Title: STXBP3 – Syntaxin-binding protein 3, Homo sapiens (entries 1 to 291 of 875)

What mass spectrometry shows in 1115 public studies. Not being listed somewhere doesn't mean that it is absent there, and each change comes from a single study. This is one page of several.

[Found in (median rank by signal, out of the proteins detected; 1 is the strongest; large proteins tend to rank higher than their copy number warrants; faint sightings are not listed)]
  THP-1 macrophages (Homo sapiens with Vaccinia virus) | #330 of 7200 (1 study)
  pheochromocytoma cells | #300 of 3600 (1 study)
  fibroblasts (Homo sapiens with Human betaherpesvirus 5) | #530 of 6900 (1 study)
  MRC-5 cells (Homo sapiens with Simian adenovirus Y25 with Severe acute respiratory syndrome coronavirus 2) | #650 of 5900 (1 study)
  cervical squamous cell carcinoma cells | #760 of 6300 (1 study)
  HFFF-TERT fibroblasts (Homo sapiens with human cytomegalovirus) | #740 of 5800 (1 study)
  HK-2 cells (Homo sapiens with Severe acute respiratory syndrome coronavirus 2) | #670 of 4300 (1 study)
  valve interstitial cells | #900 of 7600 (1 study)
  proximal tubular epithelial cells | #840 of 6400 (1 study)
  N/TERT-1 keratinocytes | #900 of 6900 (1 study)
  synovial membrane | #960 of 7000 (1 study)
  LP-1 cells | #1000 of 8100 (1 study)
  HFFF2 cells | #950 of 6700 (1 study)
  mesangial cells | #960 of 6800 (1 study)
  SEM cells | #1100 of 8100 (1 study)
  pleura | #910 of 5500 (1 study)
  nasal mucosa | #790 of 4000 (1 study)
  A549 cells (Homo sapiens with Simian adenovirus Y25 with Severe acute respiratory syndrome coronavirus 2) | #1000 of 6400 (1 study)
  temporal artery | #820 of 4200 (1 study)
  NCI-H660 cells | #1300 of 9500 (1 study)
  NCI-H1568 cells | #1100 of 7200 (1 study)
  occipital artery | #860 of 4200 (1 study)
  perirhinal cortex | #940 of 4900 (1 study)
  ovarian clear cell carcinoma cells | #1100 of 6100 (1 study)
  Hep3B2.1-7 cells | #1100 of 6600 (1 study)
  placenta barrier model | #1200 of 7000 (1 study)
  kidney tubular epithelial cells | #1300 of 9200 (1 study)
  SNU-387 cells | #1100 of 6300 (2 studies, 150 to 2100)
  LS180 cells | #1500 of 11000 (1 study)
  HFFF-TERT fibroblasts (Homo sapiens with Human betaherpesvirus 5) | #1200 of 7000 (2 studies)
  blood platelets | #730 of 2600 (4 studies, 650 to 960)
  glioblastoma stem cells | #720 of 2500 (1 study)
  prefrontal cortex | #1300 of 8500 (1 study)
  1321N1 cells | #1500 of 11000 (1 study)
  bladder cancer cell lines | #1000 of 4900 (1 study)
  HFFF-TERT fibroblasts | #1200 of 6900 (2 studies, 1000 to 1400)
  iPSC-derived microglia | #1200 of 6500 (3 studies, 750 to 1500)
  ARPE-19 cells | #1200 of 6600 (2 studies, 820 to 1600)
  platelets | #880 of 3300 (6 studies, 450 to 1300)
  CaOV3 cells | #1100 of 5000 (1 study)
  NCI-H23 cells | #1100 of 5400 (2 studies, 940 to 1300)
  HFFF2 cells (Homo sapiens with Human betaherpesvirus 5) | #1300 of 6800 (1 study)
  articular chondrocytes | #1300 of 7200 (1 study)
  pericytes | #1300 of 6500 (1 study)
  luminal progenitor cells | #1200 of 5800 (1 study)
  endothelial cells | #1000 of 4300 (1 study)
  fibroblasts (Homo sapiens with Murine respirovirus) | #1400 of 7300 (1 study)
  lymphoma cell lines | #1500 of 9100 (1 study)
  SNU-423 cells | #1300 of 6600 (1 study)
  NP/inner annulus fibrosus | #500 of 990 (1 study)
  HFFF-TERT fibroblasts (Homo sapiens with Vaccinia virus) | #1300 of 6900 (2 studies, 1100 to 1600)
  MEG-01 cells | #1400 of 7300 (2 studies, 480 to 2300)
  cancer-associated fibroblasts | #1300 of 6700 (2 studies, 1200 to 1400)
  OCI-Ly1 cells | #1400 of 7900 (1 study)
  HCCLM3 cells | #1200 of 5800 (1 study)
  T-ALL cells | #1400 of 7500 (1 study)
  fibroblasts | #1400 of 6800 (5 studies, 590 to 2000)
  LM2 cells | #1500 of 7400 (1 study)
  JJN-3 cells | #1600 of 8400 (1 study)
  U1 cells (Homo sapiens with Human immunodeficiency virus 1) | #1400 of 6400 (1 study)
  KM12L4a cells | #1300 of 5600 (1 study)
  NB1 cells | #1600 of 8300 (2 studies, 1200 to 2000)
  BT-20 cells | #1300 of 6000 (2 studies, 1100 to 1500)
  iPSC-derived astrocytes (Homo sapiens with JC polyomavirus) | #1500 of 7600 (1 study)
  patient-derived tumoroids | #1400 of 6600 (1 study)
  organotypic epidermis | #1400 of 6700 (1 study)
  MRC-5 cells | #1200 of 4700 (2 studies, 560 to 1800)
  low-grade serous ovarian carcinoma cell lines | #1300 of 5500 (1 study)
  astrocytes | #1300 of 5600 (1 study)
  renal proximal tubular epithelial cells | #1500 of 7500 (1 study)
  LS1034 cells | #1600 of 7900 (1 study)
  right atrium | #1300 of 5200 (2 studies, 1000 to 1500)
  astrocytes (Homo sapiens with Human immunodeficiency virus 1 with Severe acute respiratory syndrome coronavirus 2) | #1300 of 5600 (1 study)
  hTERT RPE-1 cells | #1500 of 7100 (3 studies, 320 to 2400)
  PSN1 cells | #1700 of 8900 (1 study)
  blood | #1000 of 3400 (1 study)
  SK-MEL-28 cells | #1900 of 11000 (1 study)
  SK-BR-3 cells | #1300 of 5600 (1 study)
  KYSE-270 cells | #1600 of 8300 (1 study)
  Panc 10.05 cells | #1300 of 5500 (1 study)
  HBLAK cells | #890 of 2400 (1 study)
  HMy2.C1R cells | #1600 of 7700 (1 study)
  ReN-derived astrocytes | #870 of 2300 (1 study)
  skin-derived mast cells | #1200 of 4100 (1 study)
  D283 Med cells | #1800 of 9600 (1 study)
  pancreatic cancer cells | #1500 of 6300 (3 studies, 1300 to 2900)
  renal proximal tubular epithelial cells (Homo sapiens with BK polyomavirus) | #1600 of 7500 (1 study)
  iris | #970 of 2800 (1 study)
  pancreatic tumor | #1700 of 8200 (2 studies, 1300 to 2000)
  cultured breast cell line | #1500 of 6900 (1 study)
  bronchoalveolar lavage fluid | #1300 of 4600 (1 study)
  A549 cells (Homo sapiens with Human adenovirus C serotype 5) | #1400 of 5600 (1 study)
  endothelial colony forming cells | #1700 of 8300 (1 study)
  TEX cells | #1500 of 6800 (1 study)
  thoracic aorta | #1600 of 6800 (1 study)
  SK-N-SH cells (Homo sapiens with Severe acute respiratory syndrome coronavirus 2) | #1300 of 4600 (1 study)
  skeletal muscle fibers | #930 of 2400 (5 studies, 870 to 1500)
  iPSC-derived cardioids | #1300 of 4600 (1 study)
  metastatic pancreatic ductal adenocarcinoma tumor | #1600 of 7000 (1 study)
  skin organoid epidermis | #1600 of 7100 (1 study)
  microglia | #1600 of 7200 (1 study)
  astrocytes (Homo sapiens with Severe acute respiratory syndrome coronavirus 2) | #1400 of 5600 (1 study)
  KM12SM cells | #1600 of 6700 (1 study)
  KM12 cells | #1400 of 5500 (2 studies, 1100 to 1800)
  THP-1 macrophages | #1400 of 4800 (9 studies, middle half 1000 to 1500)
  1BR3-hTERT cells | #1700 of 7400 (1 study)
  GAMG cells | #1700 of 7000 (2 studies, 1600 to 1700)
  MIA PaCa-2 cells | #1500 of 6100 (9 studies, middle half 1200 to 2000)
  choroid plexus organoids | #1600 of 6300 (1 study)
  PEO1 cells | #1600 of 6300 (1 study)
  iPSC-derived macrophages | #1300 of 4500 (4 studies, 1100 to 1600)
  muscle-tendon tissue | #1100 of 3000 (1 study)
  skin fibroblasts | #1300 of 4300 (8 studies, middle half 1100 to 1700)
  CD4+ T cells | #1800 of 7700 (3 studies, 1700 to 1800)
  brainstem | #1300 of 4000 (1 study)
  Flp-In 293 cells | #1800 of 7700 (1 study)
  MKN45 cells | #1000 of 2400 (1 study)
  MCF7 and T47D cells | #1700 of 7400 (1 study)
  NALM-6 cells | #1800 of 8100 (1 study)
  OPM-2 cells | #1800 of 8100 (1 study)
  pericytes (Homo sapiens with Human immunodeficiency virus 1 with Severe acute respiratory syndrome coronavirus 2) | #1600 of 6500 (1 study)
  kidney endothelial cells | #1900 of 8500 (1 study)
  blood outgrowth endothelial cells | #1900 of 8300 (1 study)
  infected red blood cells (Plasmodium falciparum with Homo sapiens) | #890 of 1900 (1 study)
  H1299 cells | #1800 of 7500 (2 studies, 1600 to 2000)
  glioblastoma cells | #1600 of 6400 (5 studies, 1200 to 1900)
  pericytes (Homo sapiens with Severe acute respiratory syndrome coronavirus 2) | #1700 of 6500 (1 study)
  glomeruli | #1200 of 3400 (2 studies, 150 to 2300)
  memory T cells | #1500 of 5500 (1 study)
  peripheral blood mononuclear cells | #1600 of 6100 (4 studies, 1000 to 2400)
  liver endothelial cells | #1900 of 8400 (1 study)
  glioma stem cells | #1700 of 7000 (3 studies, 1300 to 2800)
  prostate tumor orthograft (Homo sapiens with Mus musculus) | #1100 of 3000 (1 study)
  kidney tubulointerstitium | #1700 of 6800 (1 study)
  293T cells (Homo sapiens with Severe acute respiratory syndrome coronavirus 2) | #1800 of 7600 (1 study)
  B cells | #1500 of 4900 (2 studies, 1300 to 1600)
  tear fluid | #1200 of 3200 (2 studies, 1100 to 1200)
  cardiac endothelial cells | #1900 of 8400 (1 study)
  craniopharyngioma | #1300 of 3600 (1 study)
  HFE145 cells | #1000 of 2400 (1 study)
  monocyte-derived macrophages | #1400 of 4300 (9 studies, middle half 1300 to 1500)
  sputum | #1100 of 2600 (1 study)
  skin mast cells | #1100 of 2900 (1 study)
  colorectal cancer organoids | #1700 of 6200 (3 studies, 1200 to 2500)
  3D bone model | #1200 of 3300 (1 study)
  iPSC-derived neural cells | #1900 of 8300 (1 study)
  brain endothelial cells | #2000 of 8500 (1 study)
  tumor-associated macrophages | #1400 of 4700 (2 studies, 1400 to 1500)
  CD4+CCR6+ T cells | #1500 of 5000 (1 study)
  meibomian gland carcinoma cells | #1300 of 3800 (1 study)
  cardiac fibroblasts | #1200 of 3200 (2 studies, 720 to 1700)
  AC16 cells (Homo sapiens with Severe acute respiratory syndrome coronavirus 2) | #1400 of 4400 (1 study)
  aortic endothelial cells | #1700 of 6100 (2 studies, 1500 to 1900)
  lung endothelial cells | #2000 of 8500 (1 study)
  MDA-MB-231-LM2 cells | #1600 of 5600 (1 study)
  cartilage chondrocytes | #1200 of 3100 (1 study)
  adipose tissue mast cells | #1200 of 3000 (1 study)
  iPSC-derived endothelial cells | #1800 of 6700 (1 study)
  carotid atherosclerotic plaque | #1400 of 4400 (1 study)
  HPAF-II cells | #1500 of 4900 (1 study)
  SaOS-2 cells | #1600 of 5400 (2 studies, 1100 to 2100)
  Ewing sarcoma cells | #1800 of 7300 (1 study)
  midbrain organoids | #1700 of 6300 (1 study)
  kidney tubules | #1500 of 5000 (1 study)
  OV231 cells | #1800 of 7200 (1 study)
  esophagus | #1700 of 5900 (2 studies, 1300 to 2000)
  urothelial cells | #1900 of 7500 (1 study)
  RC-K8 cells | #1900 of 7800 (1 study)
  cancer cell lines | #1800 of 6900 (2 studies, 1500 to 2200)
  fibroblasts (Homo sapiens with human cytomegalovirus) | #1800 of 6600 (1 study)
  differentiated neural progenitor cells | #1700 of 5900 (1 study)
  THP-1 cells | #1600 of 5100 (15 studies, middle half 1400 to 2200)
  oocytes | #960 of 1900 (1 study)
  pancreas | #1700 of 6200 (3 studies, 1600 to 2500)
  synovial fibroblasts | #1700 of 6000 (1 study)
  UT-7 cells | #1700 of 5900 (1 study)
  embryonic stem cells | #1900 of 7100 (6 studies, 1300 to 3800)
  WM239A cells | #1900 of 7200 (1 study)
  HCT-15 cells | #1600 of 5400 (1 study)
  circulating osteoprogenitor cells | #1200 of 2900 (1 study)
  HPAC cells | #1800 of 6100 (1 study)
  H441 cells | #2000 of 7600 (3 studies, 1500 to 2700)
  lentoid bodies | #2100 of 8700 (1 study)
  HSMM-C3 cells | #1400 of 4100 (1 study)
  RD cells | #2000 of 7700 (2 studies, 1800 to 2100)
  interventricular septum | #1700 of 5400 (1 study)
  osteoblasts | #1900 of 7100 (1 study)
  dermal microvascular endothelial cells | #1800 of 6700 (2 studies, 1500 to 2100)
  intestinal organoid monolayers (Homo sapiens with microbial community) | #1800 of 6300 (1 study)
  THP-1 cells (Homo sapiens with Semliki Forest virus) | #1600 of 4900 (1 study)
  VM-Cub-1 cells | #1100 of 2400 (1 study)
  A549-hACE2 cells (Homo sapiens with Severe acute respiratory syndrome coronavirus 2) | #1900 of 6700 (1 study)
  gastric cancer cell lines | #2000 of 7500 (1 study)
  DAOY cells | #1700 of 5900 (2 studies, 1200 to 2300)
  JHOC-5 cells | #1900 of 6900 (2 studies, 1500 to 2300)
  Hs 578T cells | #1700 of 5600 (2 studies, 1400 to 2000)
  MCF-7 cells | #1600 of 4600 (30 studies, middle half 1300 to 1900)
  SK-OV-3 cells | #1600 of 4800 (3 studies, 1400 to 1700)
  kidney cortex | #1600 of 4600 (2 studies, 1300 to 1800)
  urothelial cells (Homo sapiens with BK polyomavirus) | #2000 of 7500 (1 study)
  T24 cells | #1700 of 5700 (3 studies, 1000 to 2400)
  left atrium | #1700 of 5300 (1 study)
  bone marrow stromal stem cells | #1400 of 3700 (1 study)
  A549-hACE2 cells | #1900 of 6700 (1 study)
  premotor cortex | #1400 of 3700 (1 study)
  HaCaT cells | #1900 of 7100 (4 studies, 1700 to 2300)
  HaCaT cells (Homo sapiens with Human alphaherpesvirus 1) | #1800 of 5800 (1 study)
  umbilical vein endothelial cells | #1700 of 5600 (4 studies, 1400 to 2300)
  SW480 and SW620 cells | #1400 of 3700 (1 study)
  internal thoracic artery endothelial cells | #1300 of 3000 (1 study)
  293T cells | #1700 of 5400 (2 studies, 1600 to 1800)
  AsPC-1 cells | #1600 of 4600 (2 studies, 1500 to 1600)
  GP2d cells | #1800 of 6200 (1 study)
  A431 cells | #2100 of 7900 (3 studies, 1200 to 2200)
  dermal fibroblasts | #1700 of 5300 (10 studies, middle half 1300 to 2000)
  OCI cells | #1200 of 2900 (1 study)
  Huh7 cells (Homo sapiens with Severe acute respiratory syndrome coronavirus 2) | #1800 of 5900 (2 studies)
  olfactory bulb | #1300 of 3000 (2 studies, 1200 to 1400)
  CD4+ CAR-T cells | #1700 of 5100 (1 study)
  anterior lens capsule | #1700 of 5500 (1 study)
  OVCAR-8 cells | #1900 of 6300 (2 studies, 1600 to 2200)
  HUVEC | #1900 of 6500 (5 studies, 1500 to 2400)
  bone marrow mesenchymal stromal cells | #1600 of 4800 (2 studies, 1300 to 2000)
  KM12C cells | #2000 of 6800 (1 study)
  KMS-34 cells | #1600 of 4700 (1 study)
  colon submucosa/wall | #1300 of 3000 (1 study)
  AML cells | #1800 of 5800 (4 studies, 760 to 2700)
  A-498 cells | #1700 of 5300 (2 studies, 1600 to 1900)
  KGN cells | #1600 of 4600 (2 studies, 1500 to 1700)
  MOLM-13 cells | #1800 of 5800 (3 studies, 1700 to 2200)
  U-87 MG cells | #1700 of 5200 (4 studies, 1000 to 2400)
  exocrine pancreas parenchyma | #1800 of 5900 (1 study)
  HCC1937 cells | #1500 of 4100 (1 study)
  foreskin fibroblasts | #1700 of 5100 (2 studies, 1500 to 2000)
  cholangiocytes | #2100 of 7500 (1 study)
  SNU-C5 cells (Homo sapiens with Escherichia coli) | #2300 of 9100 (1 study)
  CD34+ hematopoietic stem/progenitor cells | #2000 of 7000 (1 study)
  retinal pigment epithelium | #2000 of 7100 (1 study)
  Ishikawa cells | #1800 of 5400 (2 studies, 970 to 2600)
  HT-29 cells | #2100 of 7100 (6 studies, 1700 to 4100)
  SW480 cells | #2100 of 7400 (6 studies, 1600 to 3100)
  SU.86.86 cells | #2200 of 7900 (1 study)
  SCC-25 cells | #1400 of 3300 (1 study)
  olfactory neuroepithelial cells | #1300 of 2900 (1 study)
  SF188 cells | #1300 of 2800 (1 study)
  ME-1 cells | #1900 of 5800 (1 study)
  subcutaneous adipose tissue | #1500 of 3900 (3 studies, 740 to 1700)
  telencephalic organoids | #1900 of 5900 (1 study)
  BJ-5ta cells | #2000 of 6400 (1 study)
  iPSC-derived neuronal cells | #2100 of 7600 (1 study)
  white matter | #1200 of 2600 (5 studies, 850 to 1600)
  lung | #1800 of 5300 (6 studies, 1600 to 2100)
  Huh7 cells | #2100 of 7300 (10 studies, middle half 1800 to 2400)
  kidney | #1600 of 3900 (5 studies, 1100 to 3000)
  colorectal tumor | #1800 of 5100 (4 studies, 1600 to 2300)
  ovarian tumor | #2100 of 7300 (3 studies, 2100 to 2600)
  myospheres | #1200 of 2500 (1 study)
  A549 cells | #2000 of 6500 (23 studies, middle half 1800 to 2400)
  granulosa cells | #1800 of 5200 (2 studies, 1400 to 2200)
  iPSC-derived astrocytes | #2100 of 6800 (4 studies, 1100 to 2800)
  breast | #1900 of 5900 (3 studies, 1200 to 2100)
  NCH82 cells | #1300 of 2600 (1 study)
  MV4-11 cells | #2000 of 6300 (6 studies, 1600 to 2700)
  mature monocyte-derived dendritic cells (Homo sapiens with human herpesvirus 1) | #1500 of 3800 (1 study)
  NCI-H838 cells | #1400 of 3100 (1 study)
  MCF10A cells | #2100 of 6800 (6 studies, 1600 to 2800)
  naive T cells | #1800 of 5400 (1 study)
  embryoid bodies | #2100 of 7200 (1 study)
  colon | #1700 of 4400 (6 studies, 1400 to 2500)
  bile duct | #1700 of 4600 (1 study)
  low-grade serous ovarian cancer cells | #1500 of 3400 (1 study)
  SCC13 cells | #1700 of 4400 (1 study)
  BT-549 cells | #1900 of 5900 (4 studies, 1400 to 2200)
  hippocampus | #1600 of 4200 (3 studies, 1000 to 2300)
  AML blasts | #1900 of 5800 (2 studies, 1600 to 2300)
  HFF-1 cells (Homo sapiens with Human betaherpesvirus 5) | #1800 of 5100 (1 study)
  GSC456 glioblastoma stem cells | #2100 of 7000 (1 study)
  Calu-3 cells (Homo sapiens with Severe acute respiratory syndrome coronavirus 2) | #2200 of 7400 (3 studies, 1900 to 2800)
  OVSAHO cells | #1800 of 5000 (1 study)
  NCI-H2030 cells | #1900 of 5600 (2 studies, 1200 to 2700)
  LX-2 cells | #2200 of 7300 (2 studies, 2100 to 2200)
  heart left ventricle | #1900 of 5500 (3 studies, 1300 to 2100)
  pancreatic stroma | #1900 of 5300 (1 study)
  neutrophils | #1400 of 3000 (4 studies, 1000 to 1600)
  T2 cells | #1800 of 4700 (1 study)
  IMR-90 cells | #2200 of 7500 (1 study)
  SW1463 cells | #2400 of 8600 (1 study)
  monocyte-derived mature dendritic cells | #1600 of 3900 (1 study)
  451Lu cells | #1600 of 4000 (1 study)
  Capan-2 cells | #1800 of 4900 (1 study)
  substantia nigra | #1800 of 5000 (2 studies, 1800 to 1900)